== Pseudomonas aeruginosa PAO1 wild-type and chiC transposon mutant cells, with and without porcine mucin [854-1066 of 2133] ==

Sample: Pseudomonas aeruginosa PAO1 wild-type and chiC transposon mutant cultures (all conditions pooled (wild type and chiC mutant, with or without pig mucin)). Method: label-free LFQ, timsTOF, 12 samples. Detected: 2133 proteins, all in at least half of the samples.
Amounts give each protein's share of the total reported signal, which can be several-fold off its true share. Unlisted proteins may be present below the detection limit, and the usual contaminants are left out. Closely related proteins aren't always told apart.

• sseA – Probable 3-mercaptopyruvate sulfurtransferase [Q9I452] [0.017%]
• apaG – Protein ApaG [Q9I5U6] [0.017%]
• PA0949 – NAD(P)H dehydrogenase (quinone) [Q9I509] [0.017%]
• PA5528 – Tim44 domain-containing protein [Q9HT45] [0.017%]
• PA5047 – Peptidase_M48 domain-containing protein [Q9HUD2] [0.017%, detected in 11 of 12]
• dnaB – Replicative DNA helicase [Q9HUN3] [0.017%, detected in 7 of 12]
• PA4960 – O-phosphoserine phosphohydrolase [Q9HUK5] [0.017%]
• PA3664 – ArsC family reductase [Q9HXX5] [0.017%]
• tsi7 – Immune protein Tsi7 [Q9I732] [0.017%]
• folE2 – GTP cyclohydrolase 1 2 [Q9I351] [0.017%]
• PA0602 – Probable binding protein component of ABC transporter [Q9I5T6] [0.017%]
• PA2823 – DUF815 domain-containing protein [Q9I020] [0.017%]
• flgE – Flagellar hook protein FlgE [Q9I4P9] [0.016%]
• pvdQ – Acyl-homoserine lactone acylase PvdQ [Q9I194] [0.016%, detected in 9 of 12]
• nuoI – NADH-quinone oxidoreductase subunit I [Q9I0J4] [0.016%]
• PA4372 – Peptidase_M75 domain-containing protein [Q9HW30] [0.016%]
• oprC – Putative copper transport outer membrane porin OprC [G3XD89] [0.016%]
• speE1 – Polyamine aminopropyltransferase 1 [Q9X6R0] [0.016%]
• PA3981 – PhoH domain-containing protein [Q9HX38] [0.016%]
• PA5201 – S1 motif domain-containing protein [Q9HTY8] [0.016%]
• PA0508 – Probable acyl-CoA dehydrogenase [Q9I610] [0.016%]
• nirF – Protein NirF [Q51480] [0.016%]
• hisH2 – Imidazole glycerol phosphate synthase subunit HisH 2 [P72138] [0.016%]
• napA – Periplasmic nitrate reductase [Q9I4G3] [0.016%]
• gpsA – Glycerol-3-phosphate dehydrogenase [NAD(P)+] [Q9I3A8] [0.016%]
• PA5005 – Probable carbamoyl transferase [Q9HUG0] [0.016%]
• amgK – N-acetylmuramate/N-acetylglucosamine kinase [Q9I5U1] [0.016%]
• ubiX – Flavin prenyltransferase UbiX [Q9HX08] [0.016%]
• aroE – Shikimate dehydrogenase (NADP(+)) [P43904] [0.016%]
• PA2871 – Acyl-CoA thioesterase II [Q9HZX5] [0.016%]
• oprN – Multidrug efflux outer membrane protein OprN [Q9I0Y7] [0.016%, detected in 7 of 12]
• PA3567 – Zinc-type alcohol dehydrogenase-like protein [Q9HY50] [0.016%]
• recA – Protein RecA [P08280] [0.016%]
• gloB – Hydroxyacylglutathione hydrolase [Q9I2T1] [0.016%]
• PA0295 – Probable periplasmic polyamine binding protein [Q9I6J6] [0.016%]
• PA4079 – Probable dehydrogenase [Q9HWU9] [0.016%]
• PA4558 – Peptidyl-prolyl cis-trans isomerase [Q9HVM6] [0.016%]
• waaF – Heptosyltransferase II [G3XD35] [0.016%]
• hisI – Phosphoribosyl-AMP cyclohydrolase [Q9HUB7] [0.016%]
• PA3779 – TRAP transporter substrate-binding protein DctP [Q9HXL6] [0.016%]
• pslD – PslD [Q9I1N5] [0.016%]
• gntR – HTH-type transcriptional regulator GntR [Q9I1F6] [0.016%]
• PA2033 – FAD-binding FR-type domain-containing protein [Q9I282] [0.016%, detected in 9 of 12]
• hemC – Porphobilinogen deaminase [Q60169] [0.016%]
• PA4130 – Probable sulfite or nitrite reductase [Q9HWQ1] [0.016%]
• PA4068 – Probable epimerase [Q9HWW0] [0.016%]
• prpD – 2-methylcitrate dehydratase [Q9I5E6] [0.016%]
• lrp – Leucine-responsive regulatory protein [Q9HTP6] [0.015%]
• trpA – Tryptophan synthase alpha chain [P07344] [0.015%]
• estA – Esterase EstA [O33407] [0.015%]
• PA5037 – SPOR domain-containing protein [Q9HUD4] [0.015%]
• gshA – Glutamate--cysteine ligase [Q9HTY6] [0.015%]
• PA3347 – STAS domain-containing protein [Q9HYP8] [0.015%]
• PA2529 – TldD/PmbA family protein [Q9I0V4] [0.015%]
• PA0510 – Uroporphyrinogen III methylase [G3XD80] [0.015%, detected in 11 of 12]
• cyaY – Iron-sulfur cluster assembly protein CyaY [Q9HTS5] [0.015%]
• pntAA – Putative NAD(P) transhydrogenase, subunit alpha part 1 [Q14T74] [0.015%]
• nagZ – Beta-hexosaminidase [Q9HZK0] [0.015%]
• leuA – 2-isopropylmalate synthase [Q9HXK5] [0.015%]
• PA1353 – 3-dmu-9_3-mt domain-containing protein [Q9I3Z1] [0.015%]
• PA1033 – Probable glutathione S-transferase [Q9I4U1] [0.015%]
• PA0462 – Zn_protease domain-containing protein [Q9I656] [0.015%]
• PA4874 – Phosphate starvation-inducible protein [Q9HUT9] [0.015%]
• PA3189 – Probable permease of ABC sugar transporter [Q9HZ49] [0.015%, detected in 11 of 12]
• nqrC – Na(+)-translocating NADH-quinone reductase subunit C [Q9HZK8] [0.015%]
• lexA – LexA repressor [P37452] [0.015%]
• PA2482 – Probable cytochrome c [Q9I100] [0.015%]
• pctA – Methyl-accepting chemotaxis protein PctA [G3XD24] [0.015%]
• gloA – Lactoylglutathione lyase [Q9HU72] [0.015%]
• PA4974 – Probable outer membrane protein [Q9HUJ1] [0.015%]
• bamE – Outer membrane protein assembly factor BamE [O68562] [0.015%]
• cpo – Chloroperoxidase [Q9I0C5] [0.015%]
• icp – Inhibitor of cysteine peptidase [Q9I5G0] [0.015%]
• trmA – tRNA/tmRNA (uracil-C(5))-methyltransferase [Q9HV78] [0.015%]
• secG – Protein-export membrane protein SecG [Q9HV52] [0.015%]
• PA3312 – Probable 3-hydroxyisobutyrate dehydrogenase [Q9HYT2] [0.015%]
• rluB – Ribosomal large subunit pseudouridine synthase B [Q9HZ55] [0.015%]
• pdhA – Pyruvate dehydrogenase E1 component subunit alpha [Q9HYI8] [0.015%]
• xthA – Exodeoxyribonuclease III [Q9I0T9] [0.015%]
• PA3021 – LprI domain-containing protein [Q9HZI5] [0.015%, detected in 11 of 12]
• pvdO – PvdO [Q9I185] [0.015%, detected in 11 of 12]
• PA3846 – Isochorismatase domain-containing protein [Q9HXG0] [0.015%]
• ddlA – D-alanine--D-alanine ligase A [Q9HWI0] [0.015%]
• ppk – Polyphosphate kinase [P0DP44] [0.015%]
• pyrR – Bifunctional protein PyrR [Q9X6W6] [0.014%]
• nrdJa – Vitamin B12-dependent ribonucleotide reductase [Q9HT76] [0.014%]
• PA2504 – Immunity protein Imm33 domain-containing protein [Q9I0X8] [0.014%]
• moaC – Cyclic pyranopterin monophosphate synthase [Q9HX95] [0.014%]
• PA5286 – YjbQ family protein [Q9HTR8] [0.014%]
• PA1789 – Usp domain-containing protein [Q9I2V3] [0.014%]
• rsmB – Ribosomal RNA small subunit methyltransferase B [Q9I7A9] [0.014%]
• ispH – 4-hydroxy-3-methylbut-2-enyl diphosphate reductase [Q9HVM7] [0.014%]
• dapF – Diaminopimelate epimerase [Q51564] [0.014%]
• pchE – Pyochelin synthetase PchE [G3XCV2] [0.014%]
• PA0421 – Amino_oxidase domain-containing protein [Q9I692] [0.014%]
• PA4611 – DUF465 domain-containing protein [Q9HVH9] [0.014%]
• pilQ – Fimbrial assembly protein PilQ [P34750] [0.014%]
• PA4069 – dTDP-4-dehydrorhamnose reductase [Q9HWV9] [0.014%]
• slyD – Peptidyl-prolyl cis-trans isomerase [Q9I5A3] [0.014%]
• PA4699 – TPR_REGION domain-containing protein [Q9HV97] [0.014%]
• PA3566 – ABM domain-containing protein [Q9HY51] [0.014%]
• PA0459 – Probable ClpA/B protease ATP binding subunit [Q9I659] [0.014%]
• prfB – Peptide chain release factor 2 [E1JGJ8] [0.014%]
• PA0848 – Alkyl hydroperoxide reductase C [Q9I593] [0.014%]
• hslO – 33 kDa chaperonin [Q9HTZ6] [0.014%]
• PA5305 – DUF1318 domain-containing protein [Q9HTP9] [0.014%]
• pyrE – Orotate phosphoribosyltransferase [P50587] [0.014%]
• hprA – Glycerate dehydrogenase [Q9HVG5] [0.014%]
• PA0542 – DUF1090 domain-containing protein [Q9I5Z4] [0.014%]
• PA5521 – Probable short-chain dehydrogenase [Q9HT52] [0.014%]
• ftsH – ATP-dependent zinc metalloprotease FtsH [Q9HV48] [0.014%]
• ccoO2 – Cytochrome c oxidase, cbb3-type, CcoO subunit [Q9I3G1] [0.014%]
• amiC – Aliphatic amidase expression-regulating protein [P27017] [0.014%]
• PA5313 – Probable pyridoxal-dependent aminotransferase [Q9HTP1] [0.014%]
• truA – tRNA pseudouridine synthase A [O87016] [0.014%]
• PA3919 – PINc domain-containing protein [Q9HX94] [0.014%]
• nudC – NAD-capped RNA hydrolase NudC [O86062] [0.014%]
• zipA – Cell division protein ZipA [Q9I3I5] [0.014%]
• PA0840 – Probable oxidoreductase [Q9I5A0] [0.014%]
• dsbG – Thiol:disulfide interchange protein DsbG [Q9I106] [0.014%]
• PA3852 – GST N-terminal domain-containing protein [Q9HXF4] [0.014%]
• PA1767 – Inactive transglutaminase fused to 7 transmembrane helices [Q9I2X2] [0.014%, detected in 10 of 12]
• PA2330 – Acyl-CoA_dh_N domain-containing protein [Q9I1E8] [0.014%]
• PA4793 – DUF4136 domain-containing protein [Q9HV15] [0.014%]
• PA2410 – Metal ABC transporter substrate-binding protein [Q9I171] [0.013%]
• PA0550 – AP_endonuc_2 domain-containing protein [Q9I5Y6] [0.013%]
• phzB2 – Phenazine biosynthesis protein PhzB2 [Q9S508] [0.013%]
• PA5422 – Putative glucose-6-phosphate 1-epimerase [Q9HTE2] [0.013%]
• dgt – Probable deoxyguanosinetriphosphate triphosphohydrolase [Q9I4L1] [0.013%]
• ptsP – Phosphoenolpyruvate--protein phosphotransferase [G3XD36] [0.013%, detected in 10 of 12]
• queF – NADPH-dependent 7-cyano-7-deazaguanine reductase [Q9I037] [0.013%]
• PA5082 – Probable binding protein component of ABC transporter [Q9HUA1] [0.013%, detected in 11 of 12]
• PA2980 – UPF0434 protein PA2980 [Q9HZM4] [0.013%]
• PA0660 – NMO domain-containing protein [Q9I5R1] [0.013%]
• rlmB – 23S rRNA (guanosine-2'-O-)-methyltransferase RlmB [Q9HUM8] [0.013%]
• pilJ – Protein PilJ [P42257] [0.013%]
• PA4918 – Isochorismatase domain-containing protein [Q9HUP5] [0.013%]
• wbpD – UDP-2-acetamido-3-amino-2,3-dideoxy-D-glucuronate N-acetyltransferase [G3XD01] [0.013%]
• PA1288 – Probable outer membrane protein [Q9I456] [0.013%]
• PA1593 – 4HBT domain-containing protein [Q9I3C8] [0.013%]
• wbpB – UDP-N-acetyl-2-amino-2-deoxy-D-glucuronate oxidase [G3XD23] [0.013%]
• cysE – Serine O-acetyltransferase [Q9HXI6] [0.013%]
• nusB – Transcription antitermination protein NusB [Q9HWX6] [0.013%]
• ubiE – Ubiquinone/menaquinone biosynthesis C-methyltransferase UbiE [Q9HUC0] [0.013%]
• PA3793 – DUF5629 domain-containing protein [Q9HXK4] [0.013%, detected in 10 of 12]
• PA4606 – CstA N-terminal domain-containing protein [Q9HVI3] [0.013%]
• kynB – Kynurenine formamidase [Q9I234] [0.013%]
• panC – Pantothenate synthetase [Q9HV69] [0.013%]
• PA4090 – DUF2218 domain-containing protein [Q9HWT8] [0.013%]
• PA4701 – APH domain-containing protein [Q9HV96] [0.013%]
• nqrA – Na(+)-translocating NADH-quinone reductase subunit A [Q9HZK6] [0.013%]
• PA3225 – Probable transcriptional regulator [Q9HZ15] [0.013%]
• PA5176 – Nudix hydrolase domain-containing protein [Q9HU13] [0.013%]
• PA1518 – 5-hydroxyisourate hydrolase [Q9I3J5] [0.013%]
• PA2801 – Acyl-CoA thioesterase [Q9I042] [0.012%]
• phzS – 5-methylphenazine-1-carboxylate 1-monooxygenase [Q9HWG9] [0.012%]
• PA3481 – Iron-sulfur cluster carrier protein [Q9HYC8] [0.012%]
• ccpA – Cytochrome c551 peroxidase [P14532] [0.012%]
• PA4963 – ABC_trans_aux domain-containing protein [Q9HUK2] [0.012%]
• PA4913 – Amino acid binding protein [Q9HUQ0] [0.012%]
• pigA – Heme oxygenase PigA [G3XCZ8] [0.012%, detected in 11 of 12]
• PA3804 – HTH cro/C1-type domain-containing protein [Q9HXJ3] [0.012%]
• PA0318 – FAA_hydrolase domain-containing protein [Q9I6H3] [0.012%]
• argR – HTH-type transcriptional regulator ArgR [G3XCU2] [0.012%]
• PA2609 – Glycosyl transferase family 3 N-terminal domain-containing protein [Q9I0M9] [0.012%]
• PA2815 – Acyl-coenzyme A dehydrogenase [Q9I028] [0.012%]
• PA1324 – Carboxypeptidase regulatory-like domain-containing protein [Q9I420] [0.012%, detected in 10 of 12]
• sstT – Serine/threonine transporter SstT [Q9I273] [0.012%, detected in 11 of 12]
• impA – Immunomodulating metalloprotease [Q9I5W4] [0.012%, detected in 11 of 12]
• grx – Glutaredoxin [Q9HU55] [0.012%]
• PA3053 – Probable hydrolytic enzyme [Q9HZF5] [0.012%]
• plsB – Glycerol-3-phosphate acyltransferase [Q9HXW7] [0.012%, detected in 8 of 12]
• nalD – NalD [Q9HY46] [0.012%]
• PA2831 – Peptidase M14 domain-containing protein [Q9I012] [0.012%]
• PA1171 – Probable transglycolase [Q9I4G6] [0.012%]
• ohr – Organic hydroperoxide resistance protein [Q9HZZ3] [0.012%]
• pncB2 – Nicotinate phosphoribosyltransferase 2 [Q9HW26] [0.012%]
• PA5335 – YicC family protein [Q9HTM3] [0.012%]
• spuI – Probable glutamine synthetase [Q9I6J5] [0.012%]
• mttC – Secretion protein MttC [Q9HZY0] [0.012%]
• PA4842 – DUF2333 family protein [Q9HUW8] [0.012%]
• sltB1 – Soluble lytic transglycosylase B [Q9HX24] [0.012%]
• PA3413 – YebG family protein [Q9HYJ2] [0.012%]
• PA4735 – DUF748 domain-containing protein [Q9HV64] [0.012%, detected in 10 of 12]
• PA3983 – Magnesium and cobalt efflux protein CorC [Q9HX36] [0.012%]
• PA5150 – Probable short-chain dehydrogenase [Q9HU34] [0.012%]
• alaS – Alanine--tRNA ligase [Q9I553] [0.012%]
• PA4520 – Probable chemotaxis transducer [Q9HVQ2] [0.012%, detected in 8 of 12]
• trpG – Anthranilate synthase component 2 [P20576] [0.012%]
• algQ – Transcriptional regulatory protein AlgQ [P15275] [0.012%, detected in 11 of 12]
• PA3758 – Probable N-acetylglucosamine-6-phosphate deacetylase [Q9HXN7] [0.012%]
• phhA – Phenylalanine-4-hydroxylase [P43334] [0.012%]
• PA1736 – Probable acyl-CoA thiolase [Q9I301] [0.012%]
• PA5148 – Probable Fe(2+)-trafficking protein [Q9HU36] [0.012%]
• lap – Aminopeptidase [Q9HZQ8] [0.012%]
• PA5134 – Probable carboxyl-terminal protease [Q9HU50] [0.012%]
• waaG – UDP-glucose:(Heptosyl) LPS alpha 1,3-glucosyltransferase WaaG [Q9HUF6] [0.012%]
• PA5441 – Outer membrane assembly lipoprotein YfiO [Q9HTC5] [0.012%]
• PA3795 – Probable oxidoreductase [Q9HXK2] [0.012%]
• fruR – Catabolite repressor/activator [Q9HY54] [0.012%]
• xpt – Xanthine phosphoribosyltransferase [Q9HTQ6] [0.012%]
• PA1358 – 3-dmu-9_3-mt domain-containing protein [Q9I3Y6] [0.012%]
• argE – Acetylornithine deacetylase [Q9HTY4] [0.012%]
• PA2594 – PBPb domain-containing protein [Q9I0P3] [0.011%]
• PA3615 – AMP nucleosidase [Q9HY11] [0.011%]
• PA4441 – Z-ring associated protein G [Q9HVX4] [0.011%]
• PA2720 – Uncharacterized protein [Q9I0C2] [0.011%]
• PA4880 – Probable bacterioferritin [Q9HUT3] [0.011%, detected in 11 of 12]
• PA4607 – DUF3015 domain-containing protein [Q9HVI2] [0.011%]
• PA4991 – Probable FAD-dependent oxidoreductase PA4991 [Q9HUH4] [0.011%]
• narK2 – Nitrate/nitrite transporter [Q9HXD4] [0.011%, detected in 8 of 12]
• ubiG – Ubiquinone biosynthesis O-methyltransferase [Q9HZ63] [0.011%]
• PA5225 – UPF0149 protein PA5225 [Q9HTW5] [0.011%]